**Rattus norvegicus Mrpl30 (Large ribosomal subunit protein uL30m) [P0C2C1]**

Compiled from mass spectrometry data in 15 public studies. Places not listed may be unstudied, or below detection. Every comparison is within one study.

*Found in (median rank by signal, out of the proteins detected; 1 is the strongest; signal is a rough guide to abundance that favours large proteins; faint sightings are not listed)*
kidney tubules — no. 1700 of 5900 (1 study)
heart left ventricle — no. 1600 of 3300 (1 study)
glomerulus — no. 2300 of 6200 (1 study)
INS-1 cells — no. 2300 of 5000 (1 study)
left ventricle — no. 2400 of 5400 (1 study)
heart — no. 2700 of 6400 (3 studies, 2100 to 3600)
right ventricle — no. 2500 of 5300 (1 study)
atrial cardiomyocytes — no. 2500 of 4400 (1 study)
left atrium — no. 2900 of 5600 (1 study)
right atrium — no. 3100 of 5700 (1 study)
frontal cortex — no. 3600 of 6700 (1 study)
cardiomyocytes — no. 3500 of 5500 (1 study)
INS-1E cells — no. 5200 of 10000 (1 study)
cultured neuronal cells — no. 4300 of 6300 (1 study)
neurointermediate lobe of pituitary — no. 4800 of 7300 (2 studies, 4300 to 5200)

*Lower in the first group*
spinal cord of adult Sprague-Dawley rats | cryoapplication spinal cord injury site vs intact (15 h) | 2.3-fold (n=2)